PE O-17:1_20:4

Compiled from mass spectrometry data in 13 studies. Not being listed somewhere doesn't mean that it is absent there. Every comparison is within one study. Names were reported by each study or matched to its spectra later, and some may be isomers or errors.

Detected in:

• PANC-1 cells (Homo sapiens); 2 studies
• whole body (Haemonchus contortus); 1 study
• HEK293 cells (Homo sapiens); 1 study
• tongue (Homo sapiens); 1 study
• A549 cells (Homo sapiens); 1 study
• A549 cells (Homo sapiens with Rickettsia parkeri); 1 study
• subcutaneous adipocytes (Homo sapiens); 1 study
• MIA PaCa-2 cells (Homo sapiens); 1 study
• blood (Homo sapiens); 1 study
• adrenal gland (Mus musculus); 1 study
• brain (Mus musculus); 1 study
• brown adipose tissue (Mus musculus); 1 study
• ear skin (Mus musculus); 1 study
• eye (Mus musculus); 1 study
• kidney (Mus musculus); 1 study
• lung airways (Mus musculus); 1 study
• adipose tissue (Mus musculus); 1 study
• liver (Mus musculus); 1 study
• blood serum (Rattus norvegicus); 1 study
• hippocampus (Rattus norvegicus); 1 study
• gastrocnemius muscle (Rattus norvegicus); 1 study
• heart (Rattus norvegicus); 1 study
• kidney (Rattus norvegicus); 1 study
• lung (Rattus norvegicus); 1 study
• liver (Rattus norvegicus); 1 study
• brown adipose tissue (Rattus norvegicus); 1 study
• white adipose tissue (Rattus norvegicus); 1 study

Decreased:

• adrenal gland of 8-10 week old male C57BL/6J mice | Fads2 knockout vs wild type | 4.1x (n=3)
• brown adipose tissue of 8-10 week old male C57BL/6J mice | Fads2 knockout vs wild type | 2.3x (n=3)
• ear skin of 8-10 week old male C57BL/6J mice | Fads2 knockout vs wild type | 2.7x (n=3)
• eye of 8-10 week old male C57BL/6J mice | Fads2 knockout vs wild type | 3x (n=3)
• kidney of 8-10 week old male C57BL/6J mice | Fads2 knockout vs wild type | 2.4x (n=3)
• human Panc1 pancreatic ductal adenocarcinoma cells | gemcitabine-resistant vs control | 1.9x (n=3)